Lpcat1 – Lysophosphatidylcholine acyltransferase 1, Mus musculus [Q3TFD2]

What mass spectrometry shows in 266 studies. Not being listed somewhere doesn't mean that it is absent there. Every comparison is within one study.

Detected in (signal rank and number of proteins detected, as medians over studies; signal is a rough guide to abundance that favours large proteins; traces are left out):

- mini-oocytes  #640 of 6000 (1 study)
- alveolar type 2 cells  #620 of 3700 (1 study)
- germinal vesicle oocytes  #770 of 3800 (2 studies, 590 to 940)
- glomerular endothelial cells  #890 of 4000 (1 study)
- lung  #1100 of 5400 (20 studies, middle half 820 to 1500)
- MII oocytes  #1100 of 5200 (3 studies, 620 to 1600)
- oocytes  #1000 of 3600 (5 studies, 620 to 1300)
- liver endothelial cells  #1200 of 4100 (1 study)
- oocytes and preimplantation embryos  #940 of 2600 (1 study)
- spinal cord stem cell cultures  #1300 of 4900 (1 study)
- MutuDC cells  #1500 of 6400 (1 study)
- full-grown oocytes  #1100 of 3200 (2 studies, 650 to 1500)
- osteoclasts  #1100 of 3400 (1 study)
- late 1-cell embryo  #1400 of 5200 (2 studies, 740 to 2100)
- late 2-cell embryo  #1500 of 5200 (2 studies, 860 to 2100)
- Neuro-2a cells  #1800 of 7200 (2 studies, 1700 to 1900)
- LM3 cells  #1600 of 5800 (1 study)
- C2C12 cells  #1900 of 7200 (1 study)
- metaphase II oocytes  #920 of 1600 (1 study)
- kidney glomerulus  #2200 of 8800 (1 study)
- spinal cord macrophages  #2100 of 8400 (1 study)
- embryo  #1700 of 5400 (2 studies, 820 to 2600)
- spleen B cells  #1800 of 5900 (2 studies, 1700 to 2000)
- 2-cell embryo  #1000 of 1800 (2 studies, 900 to 1100)
- retina  #1900 of 5800 (7 studies, 1300 to 2900)
- 4-cell embryo  #1100 of 2000 (3 studies, 920 to 2100)
- bEnd.3 cells  #1800 of 5300 (2 studies, 1400 to 2300)
- 1-cell embryo  #1100 of 2000 (2 studies, 910 to 1400)
- preosteoclasts  #1900 of 5600 (1 study)
- primary neurons  #2500 of 9200 (1 study)
- hippocampal neurons  #2300 of 7300 (2 studies, 1400 to 3200)
- bone marrow neutrophils  #1700 of 4100 (2 studies, 1600 to 1900)
- cortical neurons (Mus musculus with West Nile virus)  #1900 of 4800 (1 study)
- type II pneumocytes  #1100 of 1600 (1 study)
- blood myeloid cells  #2200 of 6000 (1 study)
- splenic red pulp macrophages  #2300 of 6400 (1 study)
- γδT17 cells  #2200 of 6100 (1 study)
- IMG microglial cells  #2500 of 7700 (2 studies, 1200 to 3900)
- N9 microglia  #2300 of 6300 (1 study)
- astrocytes  #2400 of 6800 (2 studies, 720 to 4100)
- mixed forebrain culture  #1700 of 3300 (1 study)
- cortical neurons  #2200 of 5500 (6 studies, 1700 to 4000)
- marginal zone B cells  #2100 of 4900 (1 study)
- anterior presomitic mesoderm  #2600 of 7500 (1 study)
- splenic marginal zone B cells  #2100 of 4900 (1 study)
- head  #2300 of 5800 (1 study)
- reticulocytes  #1500 of 2700 (1 study)
- cortical cultures (Mus musculus with Human alphaherpesvirus 1)  #1900 of 4100 (1 study)
- bone marrow  #2600 of 7600 (2 studies, 2600 to 2700)
- neural retina  #2400 of 6200 (2 studies, 2200 to 2600)
- induced regulatory T cells  #1900 of 3800 (1 study)
- somites  #2700 of 7500 (1 study)
- microglia  #2500 of 6600 (6 studies, 1400 to 5500)
- neocortex  #2200 of 5100 (1 study)
- CT26 cells  #1400 of 2100 (1 study)
- 8-cell embryo  #2000 of 3900 (2 studies, 1600 to 2400)
- activated B cells  #2800 of 7800 (2 studies, 2600 to 3000)
- spleen  #2700 of 7000 (10 studies, middle half 2200 to 3100)
- NSC-34 cells  #2600 of 6300 (1 study)
- neural stem cells  #2100 of 4000 (3 studies, 1700 to 2100)
- bone marrow inflammatory monocytes  #2700 of 6700 (1 study)
- cortical astrocytes  #2700 of 6500 (1 study)
- posterior presomitic mesoderm  #2800 of 7400 (1 study)
- embryonic cerebral cortex  #2600 of 6200 (2 studies, 2100 to 3100)
- lung tumor  #2400 of 5000 (2 studies, 2300 to 2500)
- muscle stem cells  #2900 of 6900 (1 study)
- retinal progenitor cells  #2400 of 4700 (1 study)
- cortical cultures  #2300 of 4200 (1 study)
- cultured microglia  #2900 of 7000 (1 study)
- liver-recruited macrophages  #2400 of 4600 (1 study)
- Y1 cells  #2100 of 3400 (1 study)
- Th2 cells  #3000 of 7100 (1 study)
- glomeruli  #3600 of 9700 (1 study)
- hematopoietic progenitor cells  #3000 of 6600 (1 study)
- small cell lung cancer cells  #2800 of 5700 (1 study)
- pelvis  #2900 of 6100 (1 study)
- naive CD4+ T cells  #2500 of 4500 (1 study)
- embryonic stem cells  #2800 of 5700 (16 studies, middle half 2300 to 3000)
- embryo head  #3300 of 7400 (1 study)
- gastruloids  #2700 of 5000 (1 study)
- brain endothelial cells  #3100 of 6400 (2 studies, 2000 to 4100)
- B cells  #3200 of 6800 (2 studies, 1900 to 4500)
- bone marrow-derived macrophages  #3100 of 6200 (5 studies, 2800 to 4100)
- spinal cord neural stem cells  #2900 of 5400 (1 study)
- forearm bone  #3100 of 6400 (1 study)
- Hoxb8-derived neutrophils  #2500 of 3900 (1 study)
- liver sinusoidal endothelial cells  #3200 of 6500 (1 study)
- mesangial cells  #2300 of 3500 (1 study)
- fibroblasts  #3200 of 6400 (2 studies, 3000 to 3300)
- pancreatic islets  #3400 of 7200 (4 studies, 2400 to 4400)
- fetal liver HSPCs  #2400 of 3800 (1 study)
- colon epithelial cells  #3200 of 6200 (2 studies, 1800 to 4500)
- lung neutrophils  #2600 of 4000 (2 studies, 2400 to 2700)
- blastocyst  #2700 of 4400 (3 studies, 1700 to 2900)
- calvaria  #2800 of 4600 (1 study)
- NIH-3T3 cells  #3400 of 6800 (2 studies, 3300 to 3400)
- dorsal root ganglion  #3700 of 7900 (3 studies, 3000 to 4200)
- RAW264.7 cells  #3100 of 5700 (2 studies, 2600 to 3600)
- cerebral cortex  #3500 of 7000 (3 studies, 3400 to 3700)
- brain  #3200 of 6000 (17 studies, middle half 2400 to 4000)
- nucleus accumbens  #3100 of 5400 (1 study)
- bone marrow monocytes  #2700 of 4100 (1 study)
- heart left ventricle  #3000 of 5000 (1 study)
- BMA3.1A7 cells  #3200 of 5500 (1 study)
- BV-2 cells  #3500 of 6200 (3 studies, 3200 to 3800)
- cardiomyocytes  #3300 of 5500 (1 study)
- femur  #3500 of 6200 (1 study)
- immortalized macrophages  #3200 of 4900 (1 study)
- prefrontal cortex  #3600 of 6200 (1 study)
- heart  #3000 of 4500 (1 study)
- thalamus  #4300 of 8800 (1 study)
- primary myoblasts  #3200 of 5000 (2 studies, 2600 to 3900)
- CGR8 cells  #3600 of 6000 (1 study)
- cortex  #3800 of 6700 (1 study)
- embryonic fibroblasts  #3800 of 6800 (11 studies, middle half 3200 to 4200)
- hippocampus  #3800 of 6800 (9 studies, middle half 3600 to 4100)
- thymus  #4100 of 7900 (2 studies, 3500 to 4700)
- immortalized bone marrow-derived macrophages  #3500 of 5700 (2 studies, 3000 to 4000)
- CD8+ T cells  #4100 of 7700 (5 studies, 3000 to 4800)
- spermatogonia  #4000 of 7300 (1 study)
- CD4+ T cells  #4100 of 7200 (4 studies, 3100 to 4900)
- pancreatic cancer cells  #4000 of 7100 (1 study)
- T cells  #3800 of 6100 (3 studies, 2400 to 4200)
- gonadal white adipocytes  #4300 of 7600 (1 study)
- sciatic nerve  #4200 of 7100 (2 studies, 3400 to 4900)
- hypothalamus  #3900 of 6300 (3 studies, 3200 to 3900)
- mast cells  #4000 of 6600 (1 study)
- colon  #4900 of 9400 (2 studies, 4400 to 5400)
- cytotoxic T cells  #4100 of 6800 (3 studies, 3700 to 4400)
- J774A.1 cells  #3900 of 5900 (1 study)
- cerebellum  #4300 of 7000 (2 studies, 4100 to 4500)
- striatum  #4600 of 7800 (1 study)
- liver  #4600 of 7700 (4 studies, 980 to 7300)
- forebrain  #4600 of 7600 (1 study)
- blood progenitor cells  #4900 of 8300 (1 study)
- cardiac outflow tract  #4300 of 6200 (1 study)
- lung fibroblasts  #4600 of 7100 (1 study)
- pluripotent stem cells  #4700 of 7000 (1 study)
- ovary  #5000 of 7900 (1 study)
- kidney  #5300 of 8700 (2 studies, 3700 to 6900)
- lymph node T cells  #4700 of 7000 (1 study)
- testis  #5500 of 8600 (1 study)
- B16-F10 cells  #5100 of 7400 (1 study)
- visceral adipose tissue  #5600 of 8700 (1 study)
- brown adipose tissue  #5500 of 7900 (1 study)
- subcutaneous adipose tissue  #5900 of 8700 (1 study)

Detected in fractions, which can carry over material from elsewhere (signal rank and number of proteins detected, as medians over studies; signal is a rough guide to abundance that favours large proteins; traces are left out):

- lung, integral membranes  #200 of 2200 (1 study)
- retina photoreceptor segments, photoreceptor segments  #250 of 3000 (1 study)
- lung, extracellular vesicles  #410 of 2600 (1 study)
- bone marrow, membranes  #1300 of 8500 (1 study)
- lung, nuclear extract  #1400 of 7400 (1 study)
- retina, membranes  #1100 of 4200 (1 study)
- small intestinal epithelial cells, membranes  #1500 of 6400 (1 study)
- C2C12 cells, cytoplasm  #2000 of 6900 (1 study)

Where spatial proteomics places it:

- endoplasmic reticulum and golgi apparatus  E14TG2a cells
- endoplasmic reticulum  cortical neurons

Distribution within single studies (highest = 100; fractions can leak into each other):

- glomerular endothelial cells 100, mesangial cells 14, podocytes 4
- lung 100, spleen 9
- MII oocytes 100, late 1-cell embryo 75, late 2-cell embryo 69, 4-cell embryo 63, down to morula 36
- brain 100, kidney 39, liver 31
- bone marrow 100, spleen 90, lung 90, brain 35, down to large intestine 23
- fractions of neural stem cells: whole 100, nucleus 68, cytosol 28
- fractions of 4T1 cells: 2800 g pellet 100, blebbisomes 40, motile vesicles 24, large extracellular vesicles 23, down to small extracellular vesicles 5

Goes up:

- leukemia with homozygous mutant IL7R vs control pro/pre-B cells, in sorted CD45-intermediate B220-intermediate IgM-negative pro- and pre-B cell precursors from bone marrow of mice: 1.8x (n=3)
- lysolecithin lesion at 7 dpi vs no injection, in corpus callosum of mice: 1.5x (n=4)
- lysolecithin lesion at 14 dpi vs no injection, in corpus callosum of mice: 1.5x (n=5)
- day 4 neutrophils vs day 0 progenitors, control cells, in neutrophils differentiated from mouse Hoxb8 cells for 4 days vs mouse Hoxb8 cell-derived progenitors, before differentiation: 1.7x (n=3)
- Slc6a6 (TauT) knockout vs wild type, in Lin-negative leukemia stem cells sorted from spleens of leukemic mice: 2.3x (n=5)
- CCl4 vs olive oil control, in liver of male C57BL/6 mice: 1.3x (n=3)
- fast food-mimicking diet vs low-fat diet, both at 22 °C for 24 weeks, in liver of adult male mice: 3.7x (n=6)
- postnatal day 5 vs day 2, in oocytes isolated from mouse ovaries: 2x (n=6)

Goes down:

- LPS + IL-4 stimulation vs naive, in primary B cells from mouse lymph nodes, activated in culture: 1.7x (n=3)
- activated vs naive, in primary B cells from mouse lymph nodes: 1.7x (n=3)
- LPS and IL-4 (24 h) vs naive, in CD19+ B cells sorted from lymph nodes of adult C57BL/6 mice: 1.8x (n=3)
- anti-CD40 + IL-4 (40 h) vs naive, in B cells purified from lymph nodes of adult C57BL/6 mice: 1.6x (n=3)
- anti-IgM (40 h) vs naive, in B cells purified from lymph nodes of adult C57BL/6 mice: 2.7x (n=3)
- anti-IgM + anti-CD40 (40 h) vs naive, in B cells purified from lymph nodes of adult C57BL/6 mice: 2.1x (n=3)
- anti-IgM + anti-CD40 + IL-4 (40 h) vs naive, in B cells purified from lymph nodes of adult C57BL/6 mice: 3.1x (n=3)
- anti-IgM + IL-4 (40 h) vs naive, in B cells purified from lymph nodes of adult C57BL/6 mice: 3.1x (n=3)
- blastocyst vs full-grown oocyte, in blastocysts from C57BL/6J female x PWK/PhJ male mice, cultured in vitro from 8-cell embryos vs full-grown oocytes of C57BL/6J female mice: 2.1x (n=2)
- 4 weeks vs 1 week of age, in brain of C57BL/6J mice: 2.9x (n=9)
- SGC-0946 vs DMSO, in mouse CD8 T cells activated and expanded in culture for 8 days: 1.8x (n=4)
- DSS colitis day 10 vs healthy, in decellularized extracellular matrix of colon from mice: 2x (n=5)
- wild-type C. rodentium-attached cells (6 dpi) vs uninfected, in EpCAM+ colonic epithelial cells sorted from distal colon of C57BL/6 mice: 1.7x (n=3)
- CRM12 C. rodentium-attached cells (6 dpi) vs uninfected, in EpCAM+ colonic epithelial cells sorted from distal colon of C57BL/6 mice: 1.6x (n=3)
- Usp30 knockout vs wild type, IL-2 maintained, in in vitro activated cytotoxic T lymphocytes from mouse, maintained in IL-2: 1.6x (n=4)
- high-fat diet-induced obesity vs chow-fed control, in inguinal white adipose tissue of adult male C57BL/6J mice: 1.7x (n=5)
- 4 weeks vs 1 week of age, in kidney of C57BL/6J mice: 1.7x (n=10)
- LPS vs saline control, in lung of adult male C57BL/6 mice: 1.7x (n=3)
- IL-4 vs untreated, in cultured primary mouse mast cells: 2.6x (n=4)
- IgE and IL-4 vs untreated, in cultured primary mouse mast cells: 3.4x (n=4)
- IL-4 and IL-33 vs untreated, in cultured primary mouse mast cells: 1.8x (n=4)
- IgE, IL-4 and IL-33 vs untreated, in cultured primary mouse mast cells: 1.6x (n=4)
- morula vs 8-cell embryo, in mouse oocytes and preimplantation embryos: 1.7x (n=3)
- zygotene vs leptotene spermatocytes, in sorted male germ cells from mouse testis: quantified only in Leptotene (n=3)

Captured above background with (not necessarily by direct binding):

- astrocyte TurboID pull-down vs tdTomato control pull-down, both PBS-injected, in streptavidin pull-downs of biotinylated proteins from cortex of adult mice with astrocyte-specific AAV expression: 2.9x (n=3)
- astrocyte TurboID pull-down vs tdTomato control pull-down, both LPS-injected, in streptavidin pull-downs of biotinylated proteins from cortex of adult mice with astrocyte-specific AAV expression: 4.7x (n=3)
- ATG7(2) pull-down vs empty vector pull-down, in anti-FLAG pull-downs from Atg7 knockout mouse embryonic fibroblasts: quantified only in ATG7(2) bait (n=3)

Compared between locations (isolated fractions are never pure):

- MoVes vs small EVs, in extracellular vesicles from mouse 4T1 breast cancer cells: 5.6x higher (n=3)
- isolated brain endothelial cells vs full brain tissue, in Mus musculus: 1.9x higher (n=4)
- kidney vs brain, in Mus musculus: 2.6x lower (n=2)
- liver vs brain, in Mus musculus: 3.3x lower (n=2)
- lung vs kidney, in Mus musculus: quantified only in lung (n=3)
- lung vs liver, ZT7, in Mus musculus nuclear extract: quantified only in Lung ZT7 (n=3)
- lung vs liver, ZT10, in Mus musculus nuclear extract: quantified only in Lung ZT10 (n=3)
- mesangial cells vs endothelial cells, in Mus musculus: 7.1x lower (n=5)
- pDC vs cDC1, in Mus musculus: 5.3x lower (n=4)
- pDC vs cDC2, in Mus musculus: 2.6x lower (n=4)
- podocytes vs endothelial cells, in Mus musculus: 25x lower (n=5)
- outer nuclear layer vs photoreceptor segments, in control mice, in Mus musculus: 7.5x lower (n=6)
- thymus vs spleen, in Mus musculus: quantified only in spleen (n=3)